== Extracellular proteins of Pseudomonas aeruginosa PA14 grown in minimal medium with acetonitrile vehicle (1 to 295 of 590) ==

Pseudomonas aeruginosa PA14 was grown for 18 h in a defined minimal medium that favours protein export, to late exponential or early stationary phase. The cells were removed by centrifugation and filtration, and the proteins left in the culture supernatant were concentrated and identified. These cultures received only acetonitrile, the solvent used to deliver acyl-homoserine lactone quorum-sensing signals in the same study, so they serve as the untreated reference.

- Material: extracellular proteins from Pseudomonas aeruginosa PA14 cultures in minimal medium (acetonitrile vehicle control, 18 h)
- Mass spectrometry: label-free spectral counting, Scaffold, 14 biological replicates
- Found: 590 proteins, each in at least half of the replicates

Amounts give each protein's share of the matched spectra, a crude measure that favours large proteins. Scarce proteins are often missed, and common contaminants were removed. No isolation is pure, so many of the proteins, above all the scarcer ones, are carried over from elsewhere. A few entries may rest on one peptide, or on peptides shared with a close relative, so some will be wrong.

PA2462 (Cluster of Haemagg_act domain-containing protein): 36000 ppm; azu (Azurin): 33000 ppm; PA1342 (L-glutamate/L-aspartate-binding protein): 24000 ppm; dnaK (Chaperone protein DnaK): 21000 ppm; fliD (B-type flagellar hook-associated protein 2): 19000 ppm; impA (Immunomodulating metalloprotease): 19000 ppm; braC (Leucine-, isoleucine-, valine-, threonine-, and alanine-binding protein): 15000 ppm; flgM (Anti-sigma-28 factor): 15000 ppm; ampDh3 (N-acetylmuramoyl-L-alanine amidase domain-containing protein): 13000 ppm; groEL (Chaperonin GroEL): 13000 ppm.
fusA (Elongation factor G 1): 10000 ppm; PA3836 (ABC transporter substrate-binding protein): 9900 ppm; PA4739 (BON domain-containing protein): 9400 ppm; PA2659 (PepSY domain-containing protein): 9000 ppm; cbpD (Chitin-binding protein CbpD): 8500 ppm; aotJ (L-arginine-binding protein): 8300 ppm; PA5046 (Malic enzyme): 8100 ppm; PA2204 (Probable binding protein component of ABC transporter): 8000 ppm; PA3313 (PBPb domain-containing protein): 8000 ppm; PA5153 (PBPb domain-containing protein): 7900 ppm.
spuD (Putrescine-binding periplasmic protein SpuD): 7700 ppm; PA3785 (Copper chaperone PCu(A)C): 7300 ppm; fliC (B-type flagellin): 7300 ppm; carB (Carbamoyl phosphate synthase large chain): 7200 ppm; ggt (Glutathione hydrolase proenzyme): 7100 ppm; cysP (Thiosulfate-binding protein): 6900 ppm; PA0315 (DUF4399 domain-containing protein): 6900 ppm; PA3931 (Methionine ABC transporter substrate-binding protein): 6700 ppm; arcA (Arginine deiminase): 6700 ppm; hitA (Ferric iron-binding periplasmic protein HitA): 6600 ppm.
oprF (Outer membrane porin F): 6600 ppm; PA4063 (DUF2796 domain-containing protein): 6400 ppm; ppiA (Peptidyl-prolyl cis-trans isomerase A): 6300 ppm; sucC (Succinate--CoA ligase [ADP-forming] subunit beta): 6300 ppm; PA0423 (UPF0312 protein PA0423): 6000 ppm; PA0622 (Probable bacteriophage protein): 5600 ppm; atpD (ATP synthase subunit beta): 5600 ppm; davT (5-aminovalerate aminotransferase DavT): 5500 ppm; PA4625 (Haemagg_act domain-containing protein): 5100 ppm; lasB (Elastase): 5100 ppm.
eno (Enolase): 4700 ppm; spuE (Spermidine-binding periplasmic protein SpuE): 4600 ppm; gltA (Citrate synthase): 4600 ppm; tufA (Elongation factor Tu): 4500 ppm; PA1579 (Uncharacterized protein PA1579): 4400 ppm; PA5481 (Uncharacterized protein PA5481): 4400 ppm; sucD (Succinate--CoA ligase [ADP-forming] subunit alpha): 4400 ppm; pykA (Pyruvate kinase): 4200 ppm; PA5378 (OpuAC domain-containing protein): 4200 ppm; lolA (Outer-membrane lipoprotein carrier protein): 4100 ppm.
ppsA (Phosphoenolpyruvate synthase): 4000 ppm; guaA (GMP synthase [glutamine-hydrolyzing]): 4000 ppm; metK (S-adenosylmethionine synthase): 4000 ppm; purL (Phosphoribosylformylglycinamidine synthase): 4000 ppm; glcB (Malate synthase G): 3900 ppm; PA0388 (DUF4426 domain-containing protein): 3900 ppm; nirN (Dihydro-heme d1 dehydrogenase): 3900 ppm; PA3021 (LprI domain-containing protein): 3900 ppm; fabY (Beta-ketoacyl-[acyl-carrier-protein] synthase FabY): 3800 ppm; flgL (Flagellar hook-associated protein type 3 FlgL): 3800 ppm.
sdhA (Succinate dehydrogenase flavoprotein subunit): 3700 ppm; PA3684 (Uncharacterized protein): 3700 ppm; ansB (Glutaminase-asparaginase): 3700 ppm; pgk (Phosphoglycerate kinase): 3600 ppm; pnp (Polyribonucleotide nucleotidyltransferase): 3600 ppm; fabB (PKS_KS domain-containing protein): 3500 ppm; atpA (ATP synthase subunit alpha): 3500 ppm; PA5305 (DUF1318 domain-containing protein): 3400 ppm; PA0856 (DUF2059 domain-containing protein): 3200 ppm; PA1287 (Glutathione peroxidase): 3200 ppm.
lptF (OmpA-like domain-containing protein): 3200 ppm; aspC (Aspartate aminotransferase): 3100 ppm; PA0314 (PBPb domain-containing protein): 3100 ppm; flgK (Flagellar hook-associated protein 1): 3100 ppm, detected in 12 of 14; pal (Peptidoglycan-associated lipoprotein): 3100 ppm; acnA (Aconitate hydratase A): 3000 ppm; rpsB (Small ribosomal subunit protein uS2): 3000 ppm; PA4453 (Toluene tolerance protein): 2900 ppm; asd (Aspartate-semialdehyde dehydrogenase): 2800 ppm; PA5359 (Lipoprotein): 2800 ppm.
rpsC (Small ribosomal subunit protein uS3): 2800 ppm; ilvC (Ketol-acid reductoisomerase (NADP(+))): 2800 ppm, detected in 13 of 14; fpr (Ferredoxin--NADP reductase): 2800 ppm, detected in 13 of 14; tolB (Tol-Pal system protein TolB): 2700 ppm; purA (Adenylosuccinate synthetase): 2600 ppm, detected in 13 of 14; PA3001 (Glyceraldehyde-3-phosphate dehydrogenase): 2600 ppm; rpsD (Small ribosomal subunit protein uS4): 2600 ppm; pstS (Phosphate-binding protein PstS): 2600 ppm, detected in 13 of 14; pckA (Phosphoenolpyruvate carboxykinase (ATP)): 2500 ppm; fadB (Fatty acid oxidation complex subunit alpha): 2500 ppm.
pyrG (CTP synthase): 2500 ppm; rpsE (Small ribosomal subunit protein uS5): 2500 ppm, detected in 12 of 14; glnA (Glutamine synthetase): 2500 ppm; PA4333 (Fumarate hydratase class I): 2500 ppm; PA0542 (DUF1090 domain-containing protein): 2400 ppm; PA4502 (SBP_bac_5 domain-containing protein): 2400 ppm; PA0505 (Pyrroloquinoline quinone biosynthesis protein PqqE): 2400 ppm; katA (Catalase A): 2400 ppm; PA3190 (Probable binding protein component of ABC sugar transporter): 2300 ppm, detected in 13 of 14; PA3529 (Alkyl hydroperoxide reductase C): 2300 ppm.
PA5217 (Probable binding protein component of ABC iron transporter PA5217): 2300 ppm; aruC (Succinylornithine transaminase/acetylornithine aminotransferase): 2300 ppm, detected in 13 of 14; aprA (Serralysin): 2200 ppm, detected in 11 of 14; kdsA (2-dehydro-3-deoxyphosphooctonate aldolase): 2200 ppm; groES (Co-chaperonin GroES): 2200 ppm, detected in 13 of 14; glnS (Glutamine--tRNA ligase): 2100 ppm, detected in 13 of 14; PA0962 (Ferritin domain-containing protein): 2100 ppm, detected in 13 of 14; lasA (Protease LasA): 2100 ppm, detected in 12 of 14; PA5545 (C4-dicarboxylate ABC transporter): 2100 ppm; leuS (Leucine--tRNA ligase): 2100 ppm.
PA3003 (Peptidoglycan-binding protein CsiV): 2100 ppm; ahcY (Adenosylhomocysteinase): 2100 ppm; PA0604 (Probable binding protein component of ABC transporter): 2100 ppm, detected in 13 of 14; rplA (Large ribosomal subunit protein uL1): 2000 ppm, detected in 13 of 14; PA3445 (PBPb domain-containing protein): 2000 ppm; PA5505 (Probable TonB-dependent receptor): 2000 ppm; icd (Isocitrate dehydrogenase): 2000 ppm; sodB (Superoxide dismutase [Fe]): 2000 ppm; fabF1 (3-oxoacyl-[acyl-carrier-protein] synthase 2): 1900 ppm; rplY (Large ribosomal subunit protein bL25): 1900 ppm, detected in 13 of 14.
trxA (Thioredoxin): 1900 ppm; PA4500 (Dipeptide-binding protein): 1900 ppm; PA3619 (TolB-like translocation protein): 1900 ppm; eco (Ecotin): 1900 ppm; rpsG (Small ribosomal subunit protein uS7): 1900 ppm; PA1093 (Flagellar protein FlaG): 1900 ppm; argS (Arginine--tRNA ligase): 1900 ppm; rplB (Large ribosomal subunit protein uL2): 1800 ppm, detected in 11 of 14; tsf (Elongation factor Ts): 1800 ppm; PA2634 (Isocitrate lyase): 1800 ppm.
cycB (Cytochrome c domain-containing protein): 1800 ppm; icmP (Peptidase_M75 domain-containing protein): 1800 ppm; purD (Phosphoribosylamine--glycine ligase): 1800 ppm; gatB (Aspartyl/glutamyl-tRNA(Asn/Gln) amidotransferase subunit B): 1800 ppm; tesA (Esterase TesA): 1800 ppm, detected in 13 of 14; hemB (Delta-aminolevulinic acid dehydratase): 1800 ppm; acnB (Aconitate hydratase B): 1800 ppm; modA (Tungstate/molybdate/chromate-binding protein ModA): 1800 ppm; dapD (2,3,4,5-tetrahydropyridine-2,6-dicarboxylate N-succinyltransferase): 1700 ppm; ahpC (Alkyl hydroperoxide reductase C): 1700 ppm.
PA0623 (Probable bacteriophage protein): 1700 ppm, detected in 12 of 14; PA1768 (Retropepsin-like aspartic endopeptidase domain-containing protein): 1700 ppm, detected in 13 of 14; eta (Exotoxin A): 1700 ppm, detected in 13 of 14; leuB (3-isopropylmalate dehydrogenase): 1700 ppm, detected in 13 of 14; PA3691 (DUF4398 domain-containing protein): 1700 ppm; fabV (Enoyl-[acyl-carrier-protein] reductase [NADH]): 1700 ppm; pepN (Aminopeptidase N): 1700 ppm; lap (Aminopeptidase): 1600 ppm, detected in 9 of 14; dctP (C4-dicarboxylate-binding periplasmic protein DctP): 1600 ppm, detected in 12 of 14; oprI (Major outer membrane lipoprotein): 1600 ppm.
PA1159 (CSD domain-containing protein): 1600 ppm; etfA (Electron transfer flavoprotein subunit alpha): 1600 ppm; PA5498 (High-affinity zinc uptake system protein ZnuA): 1600 ppm; PA2433 (Secreted protein): 1600 ppm, detected in 13 of 14; hupB (DNA-binding protein HU-beta): 1600 ppm, detected in 12 of 14; frr (Ribosome-recycling factor): 1500 ppm; purE (N5-carboxyaminoimidazole ribonucleotide mutase): 1500 ppm, detected in 12 of 14; phuT (Fe/B12 periplasmic-binding domain-containing protein): 1500 ppm, detected in 13 of 14; PA5082 (PBPb domain-containing protein): 1500 ppm, detected in 13 of 14; PA0468 (Virginiamycin B lyase): 1500 ppm, detected in 13 of 14.
glmS (Glutamine--fructose-6-phosphate aminotransferase [isomerizing]): 1500 ppm; PA5138 (PBPb domain-containing protein): 1500 ppm, detected in 13 of 14; atpF (ATP synthase subunit b): 1500 ppm; dapA (4-hydroxy-tetrahydrodipicolinate synthase): 1500 ppm; PA2452 (DUF3327 domain-containing protein): 1500 ppm; PA4496 (SBP_bac_5 domain-containing protein): 1500 ppm; sucB (Dihydrolipoyllysine-residue succinyltransferase component of 2-oxoglutarate dehydrogenase complex): 1500 ppm; gatA (Glutamyl-tRNA(Gln) amidotransferase subunit A): 1400 ppm; pra (Protein activator): 1400 ppm, detected in 13 of 14; PA0781 (TonB-dependent receptor): 1400 ppm, detected in 12 of 14.
PA3865 (PBPb domain-containing protein): 1400 ppm; oprG (Outer membrane protein OprG): 1400 ppm; rplE (Large ribosomal subunit protein uL5): 1400 ppm, detected in 12 of 14; PA5317 (SBP_bac_5 domain-containing protein): 1400 ppm; dapB (4-hydroxy-tetrahydrodipicolinate reductase): 1400 ppm; davD (Glutarate-semialdehyde dehydrogenase): 1400 ppm, detected in 12 of 14; PA2594 (PBPb domain-containing protein): 1400 ppm, detected in 12 of 14; PA4639 (Lipoprotein): 1400 ppm, detected in 13 of 14; cif (AB hydrolase-1 domain-containing protein): 1400 ppm, detected in 13 of 14; PA2352 (GP-PDE domain-containing protein): 1400 ppm.
rpsM (Small ribosomal subunit protein uS13): 1400 ppm, detected in 10 of 14; PA3224 (3-phosphoglycerate kinase): 1400 ppm, detected in 13 of 14; PA5076 (Probable binding protein component of ABC transporter): 1400 ppm, detected in 13 of 14; argF (Ornithine carbamoyltransferase, anabolic): 1300 ppm, detected in 12 of 14; efp (Elongation factor P): 1300 ppm; glyA3 (Serine hydroxymethyltransferase 3): 1300 ppm, detected in 12 of 14; carO (Calcium-regulated OB-fold protein CarO): 1300 ppm, detected in 13 of 14; PA3938 (PBPb domain-containing protein): 1300 ppm, detected in 13 of 14; guaB (Inosine-5'-monophosphate dehydrogenase): 1300 ppm; PA3787 (M23 family metallopeptidase): 1300 ppm, detected in 13 of 14.
ivy (Inhibitor of vertebrate lysozyme): 1300 ppm; fabD (Malonyl CoA-acyl carrier protein transacylase): 1300 ppm, detected in 13 of 14; fadA (3-ketoacyl-CoA thiolase): 1300 ppm; PA5033 (Uncharacterized protein): 1300 ppm, detected in 13 of 14; ileS (Isoleucine--tRNA ligase): 1300 ppm; accC (Biotin carboxylase): 1300 ppm, detected in 13 of 14; ppa (Inorganic pyrophosphatase): 1200 ppm; leuA (2-isopropylmalate synthase): 1200 ppm, detected in 13 of 14; PA3250 (ABC transporter substrate-binding protein): 1200 ppm; PA0943 (Dehydrogenase): 1200 ppm, detected in 11 of 14.
metZ (O-succinylhomoserine sulfhydrylase): 1200 ppm; gdhA (Glutamate dehydrogenase): 1200 ppm, detected in 12 of 14; map (Methionine aminopeptidase): 1200 ppm, detected in 13 of 14; PA5330 (DUF4124 domain-containing protein): 1200 ppm, detected in 13 of 14; lptH (Lipopolysaccharide export system protein LptH): 1200 ppm, detected in 13 of 14; PA2760 (Probable outer membrane protein): 1200 ppm, detected in 13 of 14; sdhB (4Fe-4S ferredoxin-type domain-containing protein): 1200 ppm, detected in 12 of 14; PA1171 (Probable transglycolase): 1200 ppm, detected in 12 of 14; rpsR (Small ribosomal subunit protein bS18): 1200 ppm; PA4431 (Ubiquinol-cytochrome c reductase iron-sulfur subunit): 1200 ppm.
rbsB (D-ribose/D-allose-binding protein): 1200 ppm, detected in 13 of 14; cysI (Sulfite reductase): 1200 ppm, detected in 12 of 14; PA2453 (Lipoprotein YgdI/YgdR-like SH3-like domain-containing protein): 1200 ppm, detected in 13 of 14; PA3611 (Secreted protein): 1200 ppm; hisD (Histidinol dehydrogenase): 1200 ppm, detected in 12 of 14; PA1441 (Flg_hook domain-containing protein): 1100 ppm, detected in 12 of 14; PA4576 (Endopeptidase La): 1100 ppm, detected in 12 of 14; PA5178 (Potassium binding protein Kbp): 1100 ppm, detected in 13 of 14; pgi (Glucose-6-phosphate isomerase): 1100 ppm; adk (Adenylate kinase): 1100 ppm.
ilvD (Dihydroxy-acid dehydratase): 1100 ppm; PA0456 (CSD domain-containing protein): 1100 ppm, detected in 13 of 14; dnaN (Beta sliding clamp): 1100 ppm; prpC (Citrate synthase): 1100 ppm; aceE (Pyruvate dehydrogenase E1 component): 1100 ppm, detected in 12 of 14; ndk (Nucleoside diphosphate kinase): 1100 ppm, detected in 13 of 14; PA4714 (DUF411 domain-containing protein): 1100 ppm, detected in 11 of 14; PA2134 (DUF4142 domain-containing protein): 1000 ppm, detected in 13 of 14; ppiB (Peptidyl-prolyl cis-trans isomerase): 1000 ppm; rplS (Large ribosomal subunit protein bL19): 1000 ppm, detected in 9 of 14.
purK (N5-carboxyaminoimidazole ribonucleotide synthase): 1000 ppm; etfB (Electron transfer flavoprotein subunit beta): 1000 ppm, detected in 13 of 14; PA1967 (Uncharacterized protein): 1000 ppm, detected in 11 of 14; rpoC (DNA-directed RNA polymerase subunit beta'): 1000 ppm, detected in 11 of 14; prlC (Peptidase_M3 domain-containing protein): 1000 ppm, detected in 13 of 14; PA2451 (Esterase): 1000 ppm, detected in 11 of 14; acpP1 (Acyl carrier protein 1): 1000 ppm; rplR (Large ribosomal subunit protein uL18): 1000 ppm, detected in 12 of 14; dacC (Serine-type D-Ala-D-Ala carboxypeptidase): 1000 ppm, detected in 13 of 14; rplM (Large ribosomal subunit protein uL13): 980 ppm, detected in 10 of 14.
PA1011 (Outer membrane protein assembly factor BamC): 980 ppm, detected in 13 of 14; idh (Isocitrate dehydrogenase): 970 ppm, detected in 13 of 14; PA4874 (Phosphate starvation-inducible protein): 970 ppm; gor (Glutathione reductase): 970 ppm; grpE (Protein GrpE): 960 ppm, detected in 12 of 14; PA4913 (Amino acid binding protein): 960 ppm, detected in 12 of 14; PA4163 (Amidase domain-containing protein): 950 ppm, detected in 12 of 14; PA1772 (Putative 4-hydroxy-4-methyl-2-oxoglutarate aldolase): 940 ppm, detected in 11 of 14; mvaT (MvaT): 930 ppm, detected in 12 of 14; PA1597 (DLH domain-containing protein): 930 ppm, detected in 11 of 14.
estA (Esterase EstA): 910 ppm, detected in 11 of 14; bamD (Outer membrane protein assembly factor BamD): 910 ppm; PA1888 (Alpha/beta hydrolase): 900 ppm, detected in 10 of 14; PA3309 (Usp domain-containing protein): 900 ppm, detected in 11 of 14; prc (PDZ domain-containing protein): 900 ppm; gcvP1 (Glycine dehydrogenase (decarboxylating) 1): 900 ppm, detected in 11 of 14; lpdG (Dihydrolipoyl dehydrogenase): 900 ppm, detected in 12 of 14; PA2044 (Cysteine protease): 890 ppm; rpsF (Small ribosomal subunit protein bS6): 890 ppm, detected in 13 of 14; ccpA (Cytochrome c551 peroxidase): 880 ppm.
PA5441 (Outer membrane assembly lipoprotein YfiO): 870 ppm, detected in 13 of 14; nirS (Nitrite reductase): 870 ppm, detected in 12 of 14; bamB (Outer membrane protein assembly factor BamB): 860 ppm, detected in 11 of 14; opgG (Glucans biosynthesis protein G): 860 ppm, detected in 12 of 14; rpsS (Small ribosomal subunit protein uS19): 860 ppm, detected in 11 of 14; PA1043 (Collagen-like protein): 850 ppm, detected in 12 of 14; rplJ (Large ribosomal subunit protein uL10): 850 ppm, detected in 11 of 14; PA3623 (Lipoprotein NlpD/LppB homolog): 840 ppm, detected in 13 of 14; PA4426 (BON domain-containing protein): 840 ppm, detected in 13 of 14; PA3819 (Rick_17kDa_Anti domain-containing protein): 840 ppm, detected in 10 of 14.
inh (Proteinase inhibitor): 840 ppm, detected in 12 of 14; greA (Transcription elongation factor GreA): 830 ppm, detected in 13 of 14; tal (Transaldolase): 830 ppm, detected in 13 of 14; pheT (Phenylalanine--tRNA ligase beta subunit): 830 ppm, detected in 13 of 14; edd (Phosphogluconate dehydratase): 830 ppm, detected in 13 of 14; gmhA (Phosphoheptose isomerase): 830 ppm, detected in 11 of 14; gap (Glyceraldehyde-3-phosphate dehydrogenase): 820 ppm, detected in 12 of 14; PA4441 (Z-ring associated protein G): 820 ppm; PA4736 (DUF2845 domain-containing protein): 820 ppm, detected in 12 of 14; surA (Chaperone SurA): 820 ppm, detected in 13 of 14.
cysK (Cysteine synthase): 810 ppm, detected in 12 of 14; aroQ (Monofunctional chorismate mutase): 810 ppm, detected in 13 of 14; clpP1 (ATP-dependent Clp protease proteolytic subunit 1): 810 ppm; PA3262 (Peptidyl-prolyl cis-trans isomerase): 800 ppm, detected in 13 of 14; PA0070 (Gly-zipper_Omp domain-containing protein): 790 ppm, detected in 13 of 14; ccoP2 (Cbb3-type cytochrome c oxidase subunit): 790 ppm, detected in 11 of 14; PA0754 (Tripartite tricarboxylate transporter substrate binding protein): 790 ppm, detected in 13 of 14; gcvH2 (Glycine cleavage system H protein 2): 790 ppm, detected in 13 of 14; argH (Argininosuccinate lyase): 780 ppm, detected in 13 of 14; PA4384 (Chromosome partitioning protein ParB): 780 ppm, detected in 12 of 14.
purB (Adenylosuccinate lyase): 780 ppm, detected in 13 of 14; PA0020 (LysM domain-containing protein): 780 ppm, detected in 11 of 14; aceF (Dihydrolipoyllysine-residue acetyltransferase component of pyruvate dehydrogenase complex): 780 ppm; rph (Ribonuclease PH): 770 ppm, detected in 13 of 14; PA5148 (Probable Fe(2+)-trafficking protein): 770 ppm, detected in 12 of 14.

The values are each protein's share of the sample's total signal, not absolute amounts. Many of the top proteins are periplasmic substrate-binding proteins for amino acids, polyamines, thiosulfate and iron, together with azurin, flagellar components and the secreted protease ImpA. Cytoplasmic proteins such as DnaK, GroEL, elongation factors and TCA-cycle enzymes also rank high, so the fraction includes material from lysed cells or outer-membrane vesicles as well as truly secreted proteins.